Gallus gallus USP3 (Ubiquitin carboxyl-terminal hydrolase)

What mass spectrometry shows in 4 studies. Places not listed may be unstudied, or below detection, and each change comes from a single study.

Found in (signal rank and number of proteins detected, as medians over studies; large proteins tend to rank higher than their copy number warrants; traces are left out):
  chondrogenic micromass culture [no. 3300 of 5900 (1 study)]
  DT40 cells [no. 4100 of 6100 (1 study)]
  midbrain [no. 4000 of 5800 (1 study)]

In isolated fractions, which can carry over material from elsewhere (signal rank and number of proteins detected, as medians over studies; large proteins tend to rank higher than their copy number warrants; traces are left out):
  DT40 cells, chromatin [no. 1500 of 5700 (1 study)]

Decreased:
  day 15 vs day 1 of chondrogenic culture [chondrogenic micromass cultures from chicken embryonic limb bud chondroprogenitor cells]: 1.6-fold (n=3)
  day 6 vs day 1 of chondrogenic culture [chondrogenic micromass cultures from chicken embryonic limb bud chondroprogenitor cells]: 1.6-fold (n=3)